**SAMD9 Sterile alpha motif domain-containing protein 9, Homo sapiens (entries 1 to 242 of 484)**

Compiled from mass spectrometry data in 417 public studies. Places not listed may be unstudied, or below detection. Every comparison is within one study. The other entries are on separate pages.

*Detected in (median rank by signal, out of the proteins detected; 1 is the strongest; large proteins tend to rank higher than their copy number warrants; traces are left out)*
macrophages [#98 of 3900 (1 study)]
organotypic epidermis [#170 of 6700 (1 study)]
OCI-Ly1 cells [#340 of 7900 (1 study)]
urothelial tumoroids [#280 of 3800 (1 study)]
NCI-H929 cells [#490 of 8500 (1 study)]
RC-K8 cells [#530 of 7800 (1 study)]
cultured breast cell line [#520 of 6900 (1 study)]
SW1990 cells [#560 of 7000 (1 study)]
urothelial cells [#620 of 7500 (1 study)]
urothelial cells (Homo sapiens with BK polyomavirus) [#640 of 7500 (1 study)]
urothelial tumor cells [#500 of 3700 (1 study)]
LM3 cells [#620 of 5300 (1 study)]
urinary bladder [#340 of 1600 (1 study)]
Panc 10.05 cells [#660 of 5500 (1 study)]
HaCaT cells (Homo sapiens with Human alphaherpesvirus 1) [#680 of 5800 (1 study)]
SCaBER cells [#670 of 5400 (1 study)]
OECM-1 cells [#810 of 6700 (1 study)]
THP-1 cells (Homo sapiens with Mycobacterium marinum) [#550 of 3100 (1 study)]
pericytes [#830 of 6500 (1 study)]
bronchial epithelial cells (Homo sapiens with Severe acute respiratory syndrome coronavirus 2) [#780 of 5400 (1 study)]
chorionic villi [#420 of 1500 (1 study)]
SCC61 cells [#640 of 3300 (1 study)]
pancreatic ductal adenocarcinoma cells [#430 of 1400 (1 study)]
bronchial epithelial cells (Homo sapiens with Severe acute respiratory syndrome-related coronavirus) [#830 of 5400 (1 study)]
LM2 cells [#1000 of 7400 (1 study)]
skin organoid epidermis [#1000 of 7100 (1 study)]
low-grade serous ovarian cancer cells [#750 of 3400 (1 study)]
pleura [#970 of 5500 (1 study)]
OKF6/TERT1 cells [#860 of 4100 (1 study)]
HaCaT cells [#1000 of 5800 (5 studies, 630 to 2700)]
THP-1 macrophages (Homo sapiens with Vaccinia virus) [#1100 of 7200 (1 study)]
giant cell tumor of bone cells [#1200 of 7000 (1 study)]
KMS-34 cells [#1000 of 4700 (1 study)]
H4 cells [#1100 of 5100 (1 study)]
peripheral blood mononuclear cells [#1300 of 6100 (4 studies, 970 to 3500)]
LS1034 cells [#1500 of 7900 (1 study)]
meibomian gland carcinoma cells [#1000 of 3800 (1 study)]
pericytes (Homo sapiens with Human immunodeficiency virus 1 with Severe acute respiratory syndrome coronavirus 2) [#1300 of 6500 (1 study)]
HL-60 cells [#1300 of 5700 (3 studies, 830 to 3400)]
bronchial epithelial cells [#1200 of 5500 (1 study)]
pericytes (Homo sapiens with Severe acute respiratory syndrome coronavirus 2) [#1400 of 6500 (1 study)]
esophagus [#910 of 2800 (6 studies, 190 to 2700)]
CHME3 cells [#1100 of 3800 (1 study)]
H226 cells [#990 of 3100 (1 study)]
head and neck squamous cell carcinoma tumor [#1700 of 9200 (1 study)]
mammary epithelial and breast cancer cell lines [#1200 of 4300 (1 study)]
sputum [#870 of 2200 (2 studies, 770 to 970)]
BT40 cells [#1300 of 4600 (1 study)]
esophageal epithelium [#940 of 2500 (1 study)]
HFFF-TERT fibroblasts (Homo sapiens with human cytomegalovirus) [#1400 of 5800 (1 study)]
A549 cells (Homo sapiens with Influenza B virus) [#1400 of 5300 (1 study)]
umbilical vein endothelial cells [#1500 of 5900 (2 studies, 350 to 2600)]
Calu-3 cells (Homo sapiens with Severe acute respiratory syndrome coronavirus 2) [#1700 of 7400 (4 studies, 270 to 3400)]
EA.hy926 cells [#1700 of 7900 (2 studies, 1400 to 2100)]
CD34+ hematopoietic stem/progenitor cells [#1600 of 7000 (1 study)]
HPAF-II cells [#1000 of 2700 (3 studies, 720 to 1400)]
osteoblasts [#1600 of 7100 (1 study)]
1321N1 cells [#2000 of 11000 (1 study)]
JJN-3 cells [#1800 of 8400 (1 study)]
kidney tubular epithelial cells [#1900 of 9200 (1 study)]
SNU-C5 cells (Homo sapiens with Escherichia coli) [#1900 of 9100 (1 study)]
HPNE cells [#1400 of 4900 (1 study)]
OE33 cells [#1400 of 4600 (2 studies, 1200 to 1500)]
naive T cells [#1500 of 5400 (1 study)]
BJ-5ta cells [#1700 of 6400 (1 study)]
exocrine pancreas parenchyma [#1600 of 5900 (1 study)]
DKFZ-BT40 cells [#1600 of 5600 (1 study)]
MCF7-TR cells [#1200 of 3100 (1 study)]
SNU-C5 cells [#1900 of 8000 (1 study)]
GAMG cells [#1800 of 7000 (2 studies, 950 to 2600)]
NALM-6 cells [#1900 of 8100 (1 study)]
RT-112 cells [#1100 of 2600 (2 studies, 510 to 1700)]
Capan-2 cells [#1500 of 4900 (1 study)]
memory T cells [#1600 of 5500 (1 study)]
SeAx cells [#1300 of 3500 (1 study)]
skin-derived mast cells [#1400 of 4100 (1 study)]
WM239A cells [#1900 of 7200 (1 study)]
HCCLM3 cells [#1700 of 5800 (1 study)]
skeletal muscle fibers [#1200 of 2800 (2 studies)]
bone marrow plasma cells [#1700 of 5900 (1 study)]
keratinocytes [#1500 of 4600 (2 studies, 260 to 2800)]
KBM-7 cells [#2000 of 7500 (1 study)]
bone marrow reticulocytes [#950 of 1700 (1 study)]
1BR3-hTERT cells [#2000 of 7400 (1 study)]
H292 cells [#950 of 1700 (1 study)]
mesenchymal stem cells [#1900 of 6900 (2 studies, 720 to 3200)]
TEX cells [#1900 of 6800 (1 study)]
OCI-AML3 cells [#1600 of 4300 (1 study)]
A549 cells (Homo sapiens with Influenza A virus) [#2200 of 8600 (3 studies, 1900 to 5700)]
LX-2 cells [#2000 of 7300 (2 studies, 1800 to 2300)]
osteosarcoma cells [#2100 of 7100 (1 study)]
T-ALL cells [#2100 of 7500 (1 study)]
Hs 766T cells [#1200 of 2400 (2 studies, 1100 to 1300)]
N/TERT-1 keratinocytes [#2000 of 6900 (1 study)]
CD4+CCR6+ T cells [#1700 of 5000 (1 study)]
mesangial cells [#2100 of 6800 (1 study)]
bone marrow mesenchymal stem cells [#2100 of 7100 (1 study)]
JSQ-3 cells [#1400 of 3300 (1 study)]
pancreatic stroma [#1800 of 5300 (1 study)]
renal proximal tubular epithelial cells [#2200 of 7500 (1 study)]
soleus muscle [#1900 of 5800 (1 study)]
BxPC-3 cells [#1500 of 3300 (3 studies, 1500 to 1600)]
oral squamous cell carcinoma [#1700 of 4600 (1 study)]
SQ20B cells [#1500 of 3200 (1 study)]
BT-20 cells [#2300 of 8100 (1 study)]
renal proximal tubular epithelial cells (Homo sapiens with BK polyomavirus) [#2300 of 7500 (1 study)]
HT-29 cells [#2300 of 7500 (5 studies, 1800 to 5200)]
gingival crevicular fluid (Homo sapiens with microbial community) [#1300 of 2500 (1 study)]
THP-1 cells [#1900 of 5100 (7 studies, 1300 to 3000)]
N/TERT keratinocytes [#1900 of 4700 (1 study)]
SaOS-2 cells [#2300 of 7000 (1 study)]
activated CD4+ T cells [#1600 of 3400 (1 study)]
HPAC cells [#1300 of 2400 (3 studies, 690 to 1500)]
THP-1 macrophages [#2000 of 5200 (6 studies, 980 to 3700)]
HFF-1 cells (Homo sapiens with Human betaherpesvirus 5) [#2000 of 5100 (1 study)]
blood platelets [#1700 of 3700 (2 studies, 1200 to 2100)]
lymphoma cell lines [#2600 of 9100 (1 study)]
H441 cells [#2400 of 7700 (2 studies, 2100 to 2700)]
decidua [#1200 of 1900 (1 study)]
induced regulatory T cells [#1600 of 3500 (1 study)]
NCI-H292 cells [#1300 of 2000 (1 study)]
fibroblasts (Homo sapiens with Murine respirovirus) [#2400 of 7300 (1 study)]
RPMI-8226 cells [#2200 of 6200 (2 studies, 810 to 3700)]
MOLT-4 cells [#2100 of 5600 (2 studies, 2000 to 2300)]
MCF7 and T47D cells [#2500 of 7400 (1 study)]
SCC13 cells [#1900 of 4400 (1 study)]
HMy2.C1R cells [#2600 of 7700 (1 study)]
breast tumor [#2100 of 5400 (2 studies, 1500 to 2800)]
VM-Cub-1 cells [#1400 of 2400 (1 study)]
SK-OV-3 cells [#2000 of 4800 (1 study)]
MRC-5 cells (Homo sapiens with Simian adenovirus Y25 with Severe acute respiratory syndrome coronavirus 2) [#2300 of 5900 (1 study)]
AMO-1 cells [#2100 of 5300 (1 study)]
blood neutrophils [#1900 of 4300 (4 studies, 640 to 2700)]
thymus [#1600 of 3100 (1 study)]
NB4 cells [#2100 of 4900 (2 studies, 590 to 3600)]
T cells [#2100 of 5100 (3 studies, 1400 to 2300)]
regulatory T cells [#1700 of 3100 (1 study)]
BJ fibroblasts [#1500 of 2500 (1 study)]
cultured cancer cells [#2700 of 8300 (1 study)]
cancer cell lines [#2500 of 6600 (1 study)]
dermal microvascular endothelial cells [#2500 of 6500 (1 study)]
CD3+ T cells [#1700 of 3100 (1 study)]
HBEC3-KT cells [#2100 of 4600 (1 study)]
conventional CD4+ T cells [#1700 of 3000 (1 study)]
intermediate monocytes [#2000 of 4100 (1 study)]
epidermis of skin equivalent [#1900 of 3700 (1 study)]
MCF10A cells [#2500 of 6300 (5 studies, 1100 to 2900)]
liver sinusoidal endothelial cells [#2600 of 6800 (1 study)]
metastatic pancreatic ductal adenocarcinoma tumor [#2600 of 7000 (1 study)]
MRC-5 cells [#2200 of 4700 (2 studies, 2000 to 2400)]
skeletal muscle myotubes [#1800 of 3300 (1 study)]
pancreatic tumor [#2900 of 8200 (2 studies, 2200 to 3700)]
platelets [#1900 of 3500 (3 studies, 1800 to 2700)]
A-498 cells [#2800 of 7400 (1 study)]
cancer-associated fibroblasts [#2700 of 6700 (2 studies, 2200 to 3200)]
monocytes (Homo sapiens with Zika virus) [#1800 of 2800 (1 study)]
uterine fluid [#1600 of 2400 (1 study)]
NCH82 cells [#1700 of 2600 (1 study)]
melanoma [#2900 of 7400 (2 studies, 2800 to 3000)]
stratum corneum [#2000 of 3500 (1 study)]
AML blasts [#2600 of 5800 (2 studies, 2100 to 3100)]
A549 cells [#3000 of 7500 (8 studies, middle half 2400 to 4200)]
placenta barrier model [#2900 of 7000 (1 study)]
Calu-3 cells [#3000 of 7400 (2 studies, 1900 to 4100)]
HFFF2 cells (Homo sapiens with Human betaherpesvirus 5) [#2900 of 6800 (1 study)]
PNT1A cells [#2500 of 5300 (1 study)]
skin fibroblasts [#2200 of 4100 (5 studies, 1400 to 3600)]
CD8+ T cells [#1900 of 2900 (1 study)]
MDA-MB-231-LM2 cells [#2600 of 5600 (1 study)]
hTERT RPE-1 cells [#3000 of 7100 (1 study)]
pancreatic ductal adenocarcinoma xenograft (Homo sapiens with Mus musculus) [#1900 of 2800 (1 study)]
MEG-01 cells [#3000 of 7300 (2 studies, 2500 to 3600)]
tonsil [#2500 of 5000 (1 study)]
CD8+ T cell clones [#1900 of 2800 (1 study)]
HT-1080 cells [#3300 of 8500 (2 studies, 3200 to 3400)]
Jurkat cells [#3100 of 7500 (8 studies, middle half 2600 to 3600)]
MDA-MB-231 cells [#2900 of 6300 (16 studies, middle half 2100 to 3600)]
glioblastoma cells [#3100 of 7200 (3 studies, 2400 to 4300)]
EBC-1 cells [#3100 of 7100 (1 study)]
ovarian tumor [#3300 of 8100 (2 studies, 2800 to 3800)]
THP-1 cells (Homo sapiens with Semliki Forest virus) [#2600 of 4900 (1 study)]
neutrophils [#2300 of 4100 (2 studies, 1800 to 2900)]
monocyte-derived macrophages [#2800 of 5700 (2 studies, 2400 to 3200)]
Ramos cells [#3000 of 6600 (3 studies, 2900 to 3300)]
peripheral blood leukemia cells [#2800 of 5700 (2 studies, 2700 to 2900)]
HFFF-TERT fibroblasts [#3100 of 6900 (2 studies, 2800 to 3500)]
MNT-1 cells [#2900 of 5800 (2 studies, 2300 to 3400)]
U937 cells [#3100 of 6800 (2 studies, 3100 to 3200)]
KG-1 cells [#2900 of 6000 (1 study)]
pancreatic tumor epithelium [#2200 of 3200 (1 study)]
RS4;11 cells [#2900 of 5800 (1 study)]
HFFF2 cells [#3200 of 6700 (1 study)]
coronary artery smooth muscle cells [#2400 of 3800 (1 study)]
SKOV3-IP1 cells [#3100 of 6300 (1 study)]
KYSE-270 cells [#3500 of 8300 (1 study)]
NCI-H660 cells [#3800 of 9500 (1 study)]
cholangiocytes [#3400 of 7500 (1 study)]
KURAMOCHI cells [#2800 of 5100 (1 study)]
chronic lymphocytic leukemia cells [#2400 of 3800 (3 studies, 1800 to 2900)]
MDA-MB-468 cells [#3200 of 6700 (3 studies, 2100 to 4100)]
PSN1 cells [#3700 of 8900 (1 study)]
U1 cells (Homo sapiens with Human immunodeficiency virus 1) [#3200 of 6400 (1 study)]
A431 cells [#3500 of 7900 (3 studies, 2200 to 4700)]
dental pulp stem cells [#2600 of 4400 (1 study)]
dermal fibroblasts [#3100 of 6200 (4 studies, 2700 to 4000)]
fibroblasts [#3400 of 7500 (2 studies, 2500 to 4400)]
SiHa cells (Homo sapiens with Human papillomavirus type 16) [#2500 of 3900 (1 study)]
HFFF-TERT fibroblasts (Homo sapiens with Vaccinia virus) [#3300 of 6900 (2 studies, 3000 to 3700)]
Hs 578T cells [#3000 of 5600 (2 studies, 2600 to 3400)]
ML-2 cells [#3100 of 5800 (1 study)]
DLD-1 cells [#3200 of 6100 (2 studies, 1800 to 4600)]
U-87 MG cells [#3500 of 7400 (3 studies, 1500 to 4100)]
SU.86.86 cells [#3600 of 7900 (1 study)]
A375 cells [#3200 of 6200 (8 studies, middle half 2500 to 3500)]
LGG275 astrocytoma cells [#3000 of 5300 (1 study)]
lung [#4100 of 9800 (2 studies, 3500 to 4700)]
cardiac fibroblasts [#2600 of 3900 (1 study)]
HFF-1 cells [#3500 of 7200 (2 studies, 2900 to 4100)]
MV4-11 cells [#3500 of 7000 (4 studies, 3100 to 4400)]
NCI-H1568 cells [#3500 of 7200 (1 study)]
nasal epithelium ALI culture (Homo sapiens with Severe acute respiratory syndrome coronavirus 2) [#2800 of 4300 (1 study)]
Ewing sarcoma cells [#3600 of 7300 (1 study)]
MM.1S cells [#3500 of 6800 (5 studies, 1700 to 4300)]
lung tumor [#3300 of 5900 (2 studies, 2800 to 3700)]
granulosa cells [#2900 of 4600 (1 study)]
SUM159PT cells [#3300 of 6000 (4 studies, 2000 to 4600)]
UT-7 cells [#3300 of 5900 (1 study)]
U251 cells [#3500 of 6600 (2 studies, 2900 to 4100)]
luminal progenitor cells [#3300 of 5800 (1 study)]
mobilized peripheral blood CD34+ cells [#4000 of 8300 (1 study)]
OVCAR-8 cells [#3400 of 6000 (1 study)]
U2OS cells [#3800 of 7400 (7 studies, 2500 to 4700)]
HUVEC [#3800 of 7500 (4 studies, 1700 to 5800)]
SD-1 cells [#3300 of 5700 (1 study)]
carotid atherosclerotic plaque [#2900 of 4400 (1 study)]
gingival fibroblasts (Homo sapiens with Human alphaherpesvirus 1) [#3200 of 5200 (1 study)]
KG-1a cells [#3400 of 6000 (1 study)]
mammary xenograft tumor (Homo sapiens with Mus musculus) [#4000 of 8100 (1 study)]
CD8+ CAR-T cells [#3500 of 6400 (1 study)]
CD34+ bone marrow cells [#2800 of 4100 (1 study)]
colon [#3400 of 5800 (2 studies, 2600 to 4200)]
MD55A3 cells [#3900 of 7700 (1 study)]